== Candida albicans ATO2 (Ato2p) [A0A1D8PJ42] ==

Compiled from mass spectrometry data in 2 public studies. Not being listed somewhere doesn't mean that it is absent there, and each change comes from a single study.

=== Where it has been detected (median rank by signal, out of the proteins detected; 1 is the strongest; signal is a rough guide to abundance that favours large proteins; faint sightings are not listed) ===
bone marrow-derived macrophages (Mus musculus with Candida albicans); rank 5700 of 9300 (1 study)

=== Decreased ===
Candida albicans cells; 15 min copper stress vs before copper, wild type: 1.7x (n=3)
Candida albicans cells; 60 min copper stress vs before copper, wild type: 1.9x (n=2)